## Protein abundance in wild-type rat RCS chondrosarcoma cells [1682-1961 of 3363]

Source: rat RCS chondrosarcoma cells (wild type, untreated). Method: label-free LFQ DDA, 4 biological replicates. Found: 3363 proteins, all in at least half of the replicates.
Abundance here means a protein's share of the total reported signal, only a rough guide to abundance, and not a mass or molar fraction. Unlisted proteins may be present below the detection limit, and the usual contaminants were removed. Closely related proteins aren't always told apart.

| symbol | accession | protein name | share (ppm) | detected in |
| --- | --- | --- | --- | --- |
| Scrn3 | A0A0G2K189 | Secernin 3 | 59 | 4/4 |
| Samhd1 | D3Z898 | Deoxynucleoside triphosphate triphosphohydrolase SAMHD1 | 59 | 4/4 |
| Ralb | P36860 | Ras-related protein Ral-B | 59 | 4/4 |
| Timm13 | P62076 | Mitochondrial import inner membrane translocase subunit Tim13 | 59 | 4/4 |
| Mrps31 | B0BN56 | Small ribosomal subunit protein mS31 | 59 | 4/4 |
| F7FA68 | F7FA68 |  | 59 | 4/4 |
| Trip11 | D4ABD7 | Thyroid hormone receptor interactor 11 | 59 | 4/4 |
| Isoc1 | Q6I7R3 | Isochorismatase domain-containing protein 1 | 59 | 4/4 |
| Ubxn4 | Q5HZY0 | UBX domain-containing protein 4 | 59 | 4/4 |
| Acot7 | Q64559 | Cytosolic acyl coenzyme A thioester hydrolase | 59 | 4/4 |
| Tubgcp3 | A0A0G2JUU7 | Tubulin gamma complex component 3 | 59 | 4/4 |
| Dnajc8 | Q642C0 | DnaJ homolog subfamily C member 8 | 59 | 4/4 |
| Kdm1a | A0A0G2K736 |  | 59 | 4/4 |
| Slc44a2 | B4F795 | Choline transporter-like protein 2 | 59 | 4/4 |
| Timeless | Q9Z2Y1 | Protein timeless homolog | 59 | 4/4 |
| Faf2 | Q5BK32 | FAS-associated factor 2 | 59 | 4/4 |
| Sart3 | D3ZAS8 | Spliceosome associated factor 3, U4/U6 recycling protein | 59 | 4/4 |
| Mtx1 | A0A0G2JU49 | Metaxin-1 | 59 | 4/4 |
| Sumf2 | Q5BK78 | Inactive C-alpha-formylglycine-generating enzyme 2 | 59 | 4/4 |
| Vac14 | Q80W92 | Protein VAC14 homolog | 58 | 4/4 |
| RT1-A2 | Q6MGB8 | RT1 class I, A2 | 58 | 4/4 |
| Elp3 | D4ACM1 | Elongator complex protein 3 | 58 | 4/4 |
| Ddx23 | G3V9M1 | RNA helicase | 58 | 4/4 |
| Pc | P52873 | Pyruvate carboxylase, mitochondrial | 58 | 4/4 |
| Map2k4 | F1LP57 | Dual specificity mitogen-activated protein kinase kinase 4 | 58 | 4/4 |
| Hectd1 | D3ZLS5 | E3 ubiquitin-protein ligase | 58 | 4/4 |
| Rfc5 | B5DF29 | Replication factor C subunit 5 | 58 | 4/4 |
| Aamp | G3V7V2 | Angio-associated, migratory cell protein | 58 | 4/4 |
| Srsf11 | A0A0G2QC38 | Serine and arginine rich splicing factor 11 | 58 | 4/4 |
| Ndufa8 | A0A0G2JVL6 | NADH dehydrogenase [ubiquinone] 1 alpha subcomplex subunit 8 | 58 | 4/4 |
| Wnk1 | Q9JIH7 | Serine/threonine-protein kinase WNK1 | 58 | 4/4 |
| Nup54 | P70582 | Nuclear pore complex protein Nup54 | 58 | 4/4 |
| Cd9 | P40241 | CD9 antigen | 58 | 3/4 |
| Poglut2 | B5DFA5 | Protein O-glucosyltransferase 2 | 57 | 4/4 |
| Cog5 | A0A0G2K9P5 | Conserved oligomeric Golgi complex subunit 5 | 57 | 4/4 |
| Cdkn2aip | Q5U2X0 | CDKN2A-interacting protein | 57 | 4/4 |
| Rab23 | D3ZRM5 | Ras-related protein Rab-23 | 57 | 4/4 |
| Emc3 | Q5U2V8 | ER membrane protein complex subunit 3 | 57 | 4/4 |
| Frg1 | D3ZZK8 | Protein FRG1 | 57 | 4/4 |
| Ints3 | D3ZUT9 | Integrator complex subunit 3 | 57 | 4/4 |
| Csrp2 | Q62908 | Cysteine and glycine-rich protein 2 | 57 | 4/4 |
| Snrpf | D4AAT4 | Small nuclear ribonucleoprotein F | 57 | 4/4 |
| Raver1 | Q5XI28 | Ribonucleoprotein PTB-binding 1 | 57 | 4/4 |
| Dcaf8 | Q5U2M6 | DDB1- and CUL4-associated factor 8 | 57 | 4/4 |
| Emc7 | D3ZQL1 | Endoplasmic reticulum membrane protein complex subunit 7 | 57 | 4/4 |
| Rab1b | P10536 | Ras-related protein Rab-1B | 57 | 4/4 |
| Carm1 | Q4AE70 | Histone-arginine methyltransferase CARM1 | 57 | 4/4 |
| Pfkm | P47858 | ATP-dependent 6-phosphofructokinase, muscle type | 57 | 4/4 |
| Ndufa5 | Q63362 | NADH dehydrogenase [ubiquinone] 1 alpha subcomplex subunit 5 | 57 | 4/4 |
| Thumpd3 | D3ZSV7 |  | 57 | 4/4 |
| Gtf2e2 | D3ZCP9 | Transcription initiation factor IIE subunit beta | 57 | 4/4 |
| Nt5dc3 | D3ZAI6 | 5'-nucleotidase domain containing 3 | 57 | 4/4 |
| Sec16a | D3ZN76 | Protein transport protein sec16 | 57 | 4/4 |
| Ago2 | Q9QZ81 | Protein argonaute-2 | 56 | 4/4 |
| Cstf2 | B4F7F1 | Cleavage stimulation factor subunit 2 | 56 | 4/4 |
| Nup88 | O08658 | Nuclear pore complex protein Nup88 | 56 | 4/4 |
| Pmpcb | Q03346 | Mitochondrial-processing peptidase subunit beta | 56 | 4/4 |
| Ssr3 | Q08013 | Translocon-associated protein subunit gamma | 56 | 4/4 |
| Snx27 | Q8K4V4 | Sorting nexin-27 | 56 | 4/4 |
| Fnta | Q04631 | Protein farnesyltransferase/geranylgeranyltransferase type-1 subunit alpha | 56 | 4/4 |
| Rrp7a | D4AE65 | Ribosomal RNA-processing protein 7 homolog A | 56 | 4/4 |
| Atp6ap1 | O54715 | V-type proton ATPase subunit S1 | 56 | 4/4 |
| Rnpep | O09175 | Aminopeptidase B | 56 | 4/4 |
| Psme4 | A0A0G2K9R9 | Proteasome activator complex subunit 4 | 56 | 4/4 |
| Spcs3 | D3ZF12 | Signal peptidase complex subunit 3 | 56 | 4/4 |
| Sec63 | D4A2Z6 | Translocation protein SEC63 homolog | 56 | 4/4 |
| Akr7a2 | Q8CG45 | Aflatoxin B1 aldehyde reductase member 2 | 55 | 4/4 |
| Marcks | P30009 | Myristoylated alanine-rich C-kinase substrate | 55 | 4/4 |
| Ptpn12 | G3V7Q4 | Protein-tyrosine-phosphatase | 55 | 4/4 |
| Ston1 | F1MAC6 | Stonin-1 | 55 | 4/4 |
| Hnrnpr | Q566E4 | Heterogeneous nuclear ribonucleoprotein Q | 55 | 4/4 |
| Lzic | Q5PQN7 | Protein LZIC | 55 | 4/4 |
| Zc3h11a | Q0ZFS5 | Uncharacterized protein | 55 | 4/4 |
| Map2 | P15146 | Microtubule-associated protein 2 | 55 | 4/4 |
| Atad1 | Q505J9 | Outer mitochondrial transmembrane helix translocase | 55 | 4/4 |
| Aup1 | A1L134 | Lipid droplet-regulating VLDL assembly factor AUP1 | 55 | 4/4 |
| Galm | Q66HG4 | Galactose mutarotase | 55 | 4/4 |
| Hmox2 | P23711 | Heme oxygenase 2 | 55 | 4/4 |
| Esf1 | Q76MT4 | ESF1 homolog | 55 | 4/4 |
| Cdk4 | P35426 | Cyclin-dependent kinase 4 | 54 | 4/4 |
| Sun1 | A0A0G2K016 | Sad1 and UNC84 domain containing 1 | 54 | 4/4 |
| Washc2 | Q80X08 | WASH complex subunit 2 | 54 | 4/4 |
| Sbds | Q5RK30 | Ribosome maturation protein SBDS | 54 | 4/4 |
| Casp3 | P55213 | Caspase-3 | 54 | 4/4 |
| Mms19 | M0R6T4 | MMS19 nucleotide excision repair protein | 54 | 4/4 |
| Tmco1 | Q5I0H4 | Calcium load-activated calcium channel | 54 | 4/4 |
| Trmt6 | D3ZVK3 | tRNA (adenine(58)-N(1))-methyltransferase non-catalytic subunit TRM6 | 54 | 4/4 |
| Ssrp1 | Q04931 | FACT complex subunit SSRP1 | 54 | 4/4 |
| Tmem33 | Q9Z142 | Transmembrane protein 33 | 54 | 4/4 |
| Ddt | P80254 | D-dopachrome decarboxylase | 54 | 3/4 |
| Srp14 | B2RYW7 | Signal recognition particle 14 kDa protein | 54 | 4/4 |
| Klhl13 | F1LM44 | Kelch-like family member 13 | 54 | 4/4 |
| Nifk | Q5RJM0 | MKI67 FHA domain-interacting nucleolar phosphoprotein | 54 | 4/4 |
| Prim1 | F1LNK6 | DNA primase | 54 | 4/4 |
| Mrps2 | D3ZY44 | Mitochondrial ribosomal protein S2 | 53 | 4/4 |
| Ybx3 | Q62764 | Y-box-binding protein 3 | 53 | 4/4 |
| Itga5 | A0A0G2K1E2 | Integrin subunit alpha 5 | 53 | 4/4 |
| Ero1a | Q8R4A1 | ERO1-like protein alpha | 53 | 4/4 |
| Thbs3 | A0A0G2JZH3 | Thrombospondin 3 | 53 | 4/4 |
| Soat1 | O70536 | Sterol O-acyltransferase 1 | 53 | 4/4 |
| Pgrmc1 | P70580 | Membrane-associated progesterone receptor component 1 | 53 | 4/4 |
| Clptm1l | D4A416 | Lipid scramblase CLPTM1L | 53 | 4/4 |
| Tgfbi | D4A8G5 | Transforming growth factor-beta-induced protein ig-h3 | 53 | 4/4 |
| Exoc4 | Q62824 | Exocyst complex component 4 | 53 | 4/4 |
| Hars2 | F1M9C9 | histidine--tRNA ligase | 53 | 4/4 |
| Efl1 | D3ZXJ5 | Elongation factor-like GTPase 1 | 53 | 4/4 |
| Thoc2 | F1M0V4 | THO complex subunit 2 | 53 | 4/4 |
| Gstm1 | P04905 | Glutathione S-transferase Mu 1 | 53 | 4/4 |
| Osbp | D4A9D8 | Oxysterol-binding protein | 53 | 4/4 |
| Pikfyve | D3ZYT8 | 1-phosphatidylinositol 3-phosphate 5-kinase | 53 | 3/4 |
| Myo18a | A0A0G2JY08 | Myosin XVIIIa | 53 | 4/4 |
| Mcrip1 | B0BN72 | Mapk-regulated corepressor-interacting protein 1 | 53 | 4/4 |
| Lgmn | Q9R0J8 | Legumain | 52 | 4/4 |
| Map4k4 | A0A0G2K7W4 | non-specific serine/threonine protein kinase | 52 | 4/4 |
| Stat6 | Q1KQ07 | Signal transducer and activator of transcription | 52 | 4/4 |
| Copg2 | D4ABY2 | Coatomer subunit gamma-2 | 52 | 4/4 |
| Nelfb | D4ACV0 | Negative elongation factor complex member B | 52 | 4/4 |
| Nol11 | A0A0G2K1A9 | Nucleolar protein 11 | 52 | 4/4 |
| Akap1 | O88884 | A-kinase anchor protein 1, mitochondrial | 52 | 4/4 |
| Cnot2 | A0A0G2K717 | CCR4-NOT transcription complex, subunit 2 | 52 | 4/4 |
| Ptdss1 | Q5PQL5 | Phosphatidylserine synthase 1 | 52 | 4/4 |
| Tbrg4 | Q5M9G9 | FAST kinase domain-containing protein 4 | 52 | 4/4 |
| Ythdf3 | D3ZIY3 | YTH domain-containing family protein | 52 | 4/4 |
| Txndc9 | Q8K581 | Thioredoxin domain-containing protein 9 | 52 | 4/4 |
| Tuba4a | Q5XIF6 | Tubulin alpha-4A chain | 52 | 4/4 |
| Fxr2 | B1H2A6 | Fxr2 protein | 52 | 4/4 |
| Stambp | Q8R424 | STAM-binding protein | 52 | 4/4 |
| Lamb2 | P15800 | Laminin subunit beta-2 | 52 | 4/4 |
| Sumo1 | Q5I0H3 | Small ubiquitin-related modifier 1 | 51 | 4/4 |
| Fbxo7 | Q68FS3 | F-box only protein 7 | 51 | 4/4 |
| Dad1 | P61805 | Dolichyl-diphosphooligosaccharide--protein glycosyltransferase subunit DAD1 | 51 | 4/4 |
| Luc7l3 | D3ZFB2 | Luc7-like protein | 51 | 4/4 |
| Tbcd | F1M1D5 | Tubulin-specific chaperone D | 51 | 4/4 |
| Srrm1 | B2RYB3 | Serine/arginine repetitive matrix protein 1 | 51 | 4/4 |
| Kif5b | Q2PQA9 | Kinesin-1 heavy chain | 51 | 4/4 |
| Nol10 | Q66H99 | Nucleolar protein 10 | 51 | 4/4 |
| Ndufs5 | B5DEL8 | NADH dehydrogenase [ubiquinone] iron-sulfur protein 5 | 51 | 4/4 |
| Atox1 | Q9WUC4 | Copper transport protein ATOX1 | 51 | 4/4 |
| Son | F1MAQ7 | Protein SON | 51 | 4/4 |
| Chp1 | P61023 | Calcineurin B homologous protein 1 | 50 | 4/4 |
| Pfdn1 | D3ZX38 | Prefoldin subunit 1 | 50 | 4/4 |
| Gtpbp1 | D2XV59 | GTP-binding protein 1 | 50 | 4/4 |
| C1h11orf58 | G3V8R0 | Small acidic protein | 50 | 4/4 |
| Uchl1 | Q00981 | Ubiquitin carboxyl-terminal hydrolase isozyme L1 | 50 | 4/4 |
| Rab8a | P35280 | Ras-related protein Rab-8A | 50 | 4/4 |
| Nup62 | P17955 | Nuclear pore glycoprotein p62 | 50 | 4/4 |
| Ppm1f | Q9WVR7 | Protein phosphatase 1F | 50 | 4/4 |
| Fbxo2 | G3V774 |  | 50 | 4/4 |
| Sf3b5 | D4A5T1 | Splicing factor 3B subunit 5 | 50 | 4/4 |
| Nup153 | P49791 | Nuclear pore complex protein Nup153 | 50 | 4/4 |
| Cisd2 | D4AAE9 | CDGSH iron sulfur domain 2 | 50 | 4/4 |
| Mettl1 | M0R637 | tRNA (guanine(46)-N(7))-methyltransferase | 50 | 4/4 |
| Tmem254 | Q5U220 | Transmembrane protein 254 | 50 | 4/4 |
| Dnajc13 | D3ZN27 | DnaJ heat shock protein family (Hsp40) member C13 | 50 | 4/4 |
| Ndufs4 | Q5XIF3 | NADH dehydrogenase [ubiquinone] iron-sulfur protein 4, mitochondrial | 50 | 4/4 |
| Vps26b | B1WBS4 | VPS26 retromer complex component B | 50 | 4/4 |
| Nptn | P97546 | Neuroplastin | 50 | 4/4 |
| Nfic | O70188 | Nuclear factor 1 | 50 | 4/4 |
| Atl2 | F1LQ09 | Atlastin GTPase 2 | 50 | 4/4 |
| Pak3 | Q62829 | Serine/threonine-protein kinase PAK 3 | 49 | 4/4 |
| Skic2 | A0A0G2QC02 | SKI2 subunit of superkiller complex | 49 | 4/4 |
| Wdr43 | G3V920 | WD repeat-containing protein 43 | 49 | 4/4 |
| Golt1b | B0BNB0 | Golgi transport 1B | 49 | 4/4 |
| Cuta | Q6MGD0 | Protein CutA | 49 | 4/4 |
| Obsl1 | D3ZZ80 | Obscurin-like protein 1 | 49 | 4/4 |
| Pde12 | Q6AXQ5 | 2',5'-phosphodiesterase 12 | 49 | 4/4 |
| Slc35e1 | P0C6B1 | Solute carrier family 35 member E1 | 49 | 4/4 |
| Eno2 | P07323 | Gamma-enolase | 49 | 4/4 |
| Mapk3 | P21708 | Mitogen-activated protein kinase 3 | 49 | 4/4 |
| Tmem11 | B0BN86 | Transmembrane protein 11, mitochondrial | 49 | 4/4 |
| Snf8 | Q5RK19 | Vacuolar-sorting protein SNF8 | 49 | 4/4 |
| Golgb1 | G3V6A8 | Golgin B1 | 49 | 4/4 |
| Tor1b | Q2M2S1 |  | 49 | 4/4 |
| Gsk3a | P18265 | Glycogen synthase kinase-3 alpha | 48 | 4/4 |
| Dtymk | D3ZUJ5 | dTMP kinase | 48 | 3/4 |
| Ppp6r1 | D3ZG37 |  | 48 | 4/4 |
| Preb | Q9WTV0 | Guanine nucleotide-exchange factor SEC12 | 48 | 4/4 |
| Sema4c | D4A9J3 | Semaphorin-4C | 48 | 4/4 |
| Heatr5a | F1LSK5 | HEAT repeat containing 5A | 48 | 4/4 |
| Bcs1l | Q5XIM0 |  | 48 | 4/4 |
| Chchd6 | D4A7N1 | MICOS complex subunit Mic25 | 48 | 4/4 |
| Edem3 | D4AB70 | alpha-1,2-Mannosidase | 48 | 4/4 |
| Rwdd1 | Q99ND9 | RWD domain-containing protein 1 | 48 | 4/4 |
| Atad2 | D3ZJD2 | ATPase family AAA domain-containing protein 2 | 48 | 4/4 |
| Ppp1cb | P62142 | Serine/threonine-protein phosphatase PP1-beta catalytic subunit | 48 | 4/4 |
| Ncaph | D4A8M7 | Condensin complex subunit 2 | 48 | 4/4 |
| L2hgdh | D3ZVS2 | L-2-hydroxyglutarate dehydrogenase, mitochondrial | 48 | 4/4 |
| H1-0 | P43278 | Histone H1.0 | 48 | 4/4 |
| Ube2h | M0R4P9 | Ubiquitin-conjugating enzyme E2 H | 48 | 4/4 |
| Spr | P18297 | Sepiapterin reductase | 48 | 4/4 |
| Pgghg | D3ZY02 | Protein-glucosylgalactosylhydroxylysine glucosidase | 48 | 4/4 |
| Nudt9 | Q5XIG0 | ADP-ribose pyrophosphatase, mitochondrial | 48 | 4/4 |
| Cdc23 | F1LRQ6 | Cell division cycle protein 23 homolog | 48 | 4/4 |
| Ythdf1 | Q4V8J6 | YTH domain-containing family protein | 48 | 4/4 |
| Rbm28 | D4A5K7 | RNA binding motif protein 28 | 48 | 4/4 |
| Yipf5 | Q5XID0 | Protein YIPF5 | 47 | 4/4 |
| Dcaf1 | D3ZKB7 | DDB1 and CUL4 associated factor 1 | 47 | 3/4 |
| Polr1b | O54888 | DNA-directed RNA polymerase I subunit RPA2 | 47 | 4/4 |
| Parva | Q9HB97 | Alpha-parvin | 47 | 4/4 |
| Them6 | Q5XIE1 | Protein THEM6 | 47 | 4/4 |
| Rab5a | M0RC99 | Ras-related protein Rab-5A | 47 | 4/4 |
| Strn3 | P58405 | Striatin-3 | 47 | 4/4 |
| Dazap1 | Q4KLZ3 | DAZ-associated protein 1 | 47 | 4/4 |
| Dus3l | Q3KRC5 | tRNA-dihydrouridine(47) synthase [NAD(P)(+)]-like | 47 | 3/4 |
| Lemd3 | F1LWZ8 | Inner nuclear membrane protein Man1 | 47 | 4/4 |
| Bax | Q63690 | Apoptosis regulator BAX | 47 | 4/4 |
| Gapvd1 | D4A022 | GTPase activating protein and VPS9 domains 1 | 47 | 4/4 |
| Lypla1 | P70470 | Acyl-protein thioesterase 1 | 47 | 4/4 |
| Cast | P27321 | Calpastatin | 46 | 4/4 |
| Wdr36 | F1MA04 | WD repeat domain 36 | 46 | 4/4 |
| Hip1 | G3V8Y8 | Huntingtin interacting protein 1 | 46 | 4/4 |
| Ipo8 | A0A0G2K6J6 | Importin 8 | 46 | 4/4 |
| Atg7 | Q641Y5 | Ubiquitin-like modifier-activating enzyme ATG7 | 46 | 4/4 |
| Galnt2 | A0A0G2JU25 | Polypeptide N-acetylgalactosaminyltransferase | 46 | 4/4 |
| Oxsr1 | D3ZUC9 | Serine/threonine-protein kinase OSR1 | 46 | 4/4 |
| Pgp | D3ZDK7 | Glycerol-3-phosphate phosphatase | 46 | 4/4 |
| Nde1/Ndel1 | Q9ES39 | Nuclear distribution protein nudE homolog 1 | 46 | 4/4 |
| Mrpl39 | M0R6J0 | Large ribosomal subunit protein mL39 | 46 | 4/4 |
| Ddx39a | Q5U216 | ATP-dependent RNA helicase DDX39A | 46 | 4/4 |
| Chmp3 | Q8CGS4 | Charged multivesicular body protein 3 | 46 | 3/4 |
| Fam114a2 | D3ZC89 | Family with sequence similarity 114, member A2 | 46 | 4/4 |
| Fkbp14 | Q5XID8 |  | 46 | 4/4 |
| Nop14 | A0A0G2K0Z9 | NOP14 nucleolar protein | 46 | 4/4 |
| Usp19 | Q6J1Y9 | Ubiquitin carboxyl-terminal hydrolase 19 | 45 | 4/4 |
| Urb1 | D4A7S4 | URB1 ribosome biogenesis homolog | 45 | 4/4 |
| Eml4 | A0A0G2K2Z0 | Echinoderm microtubule-associated protein-like 4 | 45 | 4/4 |
| Cog1 | F1LND1 |  | 45 | 4/4 |
| Mrps6 | F1M6D0 | Small ribosomal subunit protein bS6m | 45 | 4/4 |
| Ndufv2 | P19234 | NADH dehydrogenase [ubiquinone] flavoprotein 2, mitochondrial | 45 | 4/4 |
| Mia3 | A0A0G2JVM2 | MIA SH3 domain ER export factor 3 | 45 | 4/4 |
| Cstf1 | Q5BJQ6 | Cleavage stimulation factor subunit 1 | 45 | 4/4 |
| Pafah1b1 | P63004 | Platelet-activating factor acetylhydrolase IB subunit alpha | 45 | 4/4 |
| Gss | P46413 | Glutathione synthetase | 45 | 4/4 |
| Slc25a20 | P97521 | Mitochondrial carnitine/acylcarnitine carrier protein | 45 | 4/4 |
| Pno1 | Q6VBQ8 | RNA-binding protein PNO1 | 45 | 4/4 |
| Purb | Q68A21 | Transcriptional regulator protein Pur-beta | 45 | 4/4 |
| Tom1l2 | A0A0G2K9L2 | Target of myb1 like 2 membrane trafficking protein | 45 | 4/4 |
| Pfdn5 | B5DFN4 | Prefoldin subunit 5 | 45 | 4/4 |
| Lmf2 | A1L1J9 | Lipase maturation factor 2 | 45 | 4/4 |
| Wbp11 | Q5PQQ2 | WW domain-binding protein 11 | 45 | 4/4 |
| Ddx56 | A0A0G2K0E0 | Probable ATP-dependent RNA helicase DDX56 | 44 | 4/4 |
| Nagk | P81799 | N-acetyl-D-glucosamine kinase | 44 | 4/4 |
| Smarcad1 | D3Z9Z9 | SWI/SNF-related matrix-associated actin-dependent regulator of chromatin subfamily A containing DEAD/H box 1 | 44 | 4/4 |
| Hgs | Q9JJ50 | Hepatocyte growth factor-regulated tyrosine kinase substrate | 44 | 4/4 |
| Cant1 | Q8K4Y7 | Soluble calcium-activated nucleotidase 1 | 44 | 4/4 |
| Adprs | B0K017 | ADP-ribosylhydrolase ARH3 | 44 | 4/4 |
| Hpcal1 | P62749 | Hippocalcin-like protein 1 | 44 | 4/4 |
| Fbln7 | D3ZSY7 | Fibulin 7 | 44 | 4/4 |
| Dhx37 | D4A1R0 | DEAH-box helicase 37 | 44 | 4/4 |
| Ndufb9 | B2RYW3 | NADH dehydrogenase [ubiquinone] 1 beta subcomplex subunit 9 | 44 | 4/4 |
| Sec11c | Q9WTR7 | Signal peptidase complex catalytic subunit SEC11C | 44 | 4/4 |
| Mrpl4 | D4A131 | Large ribosomal subunit protein uL4m | 44 | 4/4 |
| Gtf3c4 | D3ZD80 | General transcription factor IIIC subunit 4 | 44 | 4/4 |
| Coa3 | D3Z9I1 | Cytochrome c oxidase assembly factor 3 | 44 | 4/4 |
| Cfl2 | M0RC65 | Cofilin 2 | 44 | 4/4 |
| Lactb2 | Q561R9 | Endoribonuclease LACTB2 | 44 | 4/4 |
| Sart1 | Q5XIW8 | U4/U6.U5 tri-snRNP-associated protein 1 | 44 | 4/4 |
| Timm23 | O35093 | Mitochondrial import inner membrane translocase subunit Tim23 | 44 | 4/4 |
| Tcof1 | D4A206 | Treacle ribosome biogenesis factor 1 | 44 | 4/4 |
| Ppat | P35433 | Amidophosphoribosyltransferase | 43 | 4/4 |
| Hax1 | Q7TSE9 | HCLS1-associated protein X-1 | 43 | 4/4 |
| Nat1 | P50297 | Arylamine N-acetyltransferase 1 | 43 | 4/4 |
| Idi1 | O35760 | Isopentenyl-diphosphate Delta-isomerase 1 | 43 | 4/4 |
| Atp11a | A0A0G2K8V1 | Phospholipid-transporting ATPase | 43 | 4/4 |
| Sirt2 | Q5RJQ4 | NAD-dependent protein deacetylase sirtuin-2 | 43 | 4/4 |
| Tmx3 | M0R402 | Protein disulfide-isomerase TMX3 | 43 | 4/4 |
| Mccc2 | Q5XIT9 | Methylcrotonoyl-CoA carboxylase beta chain, mitochondrial | 43 | 4/4 |
| Ppp6c | Q64620 | Serine/threonine-protein phosphatase 6 catalytic subunit | 43 | 4/4 |
| Fam98b | D4AE02 | Family with sequence similarity 98, member B | 43 | 4/4 |
| Stx12 | G3V7P1 | Syntaxin-12 | 43 | 4/4 |
| Nfu1 | D3ZA85 | NFU1 iron-sulfur cluster scaffold homolog, mitochondrial | 43 | 4/4 |
| Armc6 | B2RYL4 | Armadillo repeat containing 6 | 43 | 4/4 |
| Alg3 | F1M8K7 | Dol-P-Man:Man(5)GlcNAc(2)-PP-Dol alpha-1,3-mannosyltransferase | 43 | 4/4 |
| Ptpn23 | O88902 | Tyrosine-protein phosphatase non-receptor type 23 | 43 | 4/4 |
| Trim25 | D4A9N5 | E3 ubiquitin/ISG15 ligase TRIM25 | 43 | 4/4 |
| Clic1 | Q6MG61 | Chloride intracellular channel protein 1 | 42 | 4/4 |
| Fubp1 | Q32PX7 | Far upstream element-binding protein 1 | 42 | 4/4 |
| Cnot11 | B0BNA9 | CCR4-NOT transcription complex subunit 11 | 42 | 4/4 |
| Nup35 | Q68FY1 | Nucleoporin NUP35 | 42 | 4/4 |
| Ppih | D3ZUZ9 | Peptidyl-prolyl cis-trans isomerase | 42 | 4/4 |